Drosophila melanogaster eEF1gamma (Elongation factor 1-gamma)

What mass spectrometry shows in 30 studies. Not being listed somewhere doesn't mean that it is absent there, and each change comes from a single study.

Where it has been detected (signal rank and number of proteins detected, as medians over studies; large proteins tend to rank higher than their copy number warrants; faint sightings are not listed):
S2R+ cells | rank 11 of 4200 (1 study)
embryo | rank 17 of 1600 (1 study)
S2 cells | rank 19 of 1400 (1 study)
preblastoderm embryo extract | rank 27 of 2500 (1 study)
larva | rank 98 of 5100 (2 studies, 82 to 120)
prepupa | rank 120 of 6900 (1 study)
trachea | rank 38 of 700 (1 study)
S2 cells (Drosophila melanogaster with Cricket paralysis virus) | rank 40 of 750 (2 studies, 27 to 54)
midgut | rank 98 of 1400 (3 studies, 81 to 100)
testis | rank 210 of 5700 (1 study)
flight muscle | rank 160 of 2200 (1 study)
female reproductive tract | rank 160 of 1700 (1 study)
head | rank 300 of 4600 (4 studies, 53 to 380)
male accessory gland | rank 180 of 1500 (1 study)
whole body | rank 380 of 3100 (3 studies, 130 to 470)

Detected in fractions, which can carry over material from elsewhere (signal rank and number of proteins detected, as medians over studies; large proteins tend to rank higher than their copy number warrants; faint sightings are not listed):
L2-4 cells, soluble nuclear extract | rank 3 of 3800 (1 study)
L2-4 cells, chromatin | rank 11 of 3400 (1 study)
L2-4 cells, cytoplasm | rank 45 of 3300 (1 study)
L2-4 cells, membranes | rank 59 of 3900 (1 study)
S2 cells, lipid droplets | rank 79 of 4100 (1 study)
L2-4 cells, final pellet | rank 72 of 3300 (1 study)
ovarian somatic cells, chromatin | rank 40 of 690 (1 study)
embryo, nucleus | rank 96 of 3600 (1 study)
brain, mitochondria | rank 130 of 2000 (1 study)
Kc167 cells, nucleus | rank 190 of 3600 (1 study)

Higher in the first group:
P. entomophila infection (16 h) vs uninfected [dissected guts of adult female Drosophila melanogaster]: 1.7x (n=5)
salm knockdown vs wild type [indirect flight muscles of adult Drosophila melanogaster]: 3x (n=2)

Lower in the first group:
POLγ exonuclease-deficient mtDNA mutator vs tamas wild-type control [fat body of third instar Drosophila melanogaster larvae]: 1.5x (n=4)

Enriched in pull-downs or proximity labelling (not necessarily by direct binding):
FLAG-HA-dSetDB1 pull-down vs control pull-down [anti-FLAG pull-downs from nuclear extracts of Drosophila melanogaster early embryos]: 2.3x (n=3)
catalytic-dead FLAG-HA-dSetDB1 pull-down vs control pull-down [anti-FLAG pull-downs from nuclear extracts of Drosophila melanogaster early embryos]: 3x (n=3)
Myc-Mkrn1 pull-down vs Myc-GFP pull-down [anti-Myc pull-downs from Drosophila S2R+ cells]: 2.6x (n=3, technical repeats)
SmD3::HA pull-down vs no-tag control [anti-HA pull-downs from wing imaginal discs of third-instar Drosophila melanogaster larvae]: 6.7x (n=4)

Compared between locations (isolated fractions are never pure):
jump muscle vs flight muscle [Drosophila melanogaster]: 1.6x higher (n=2)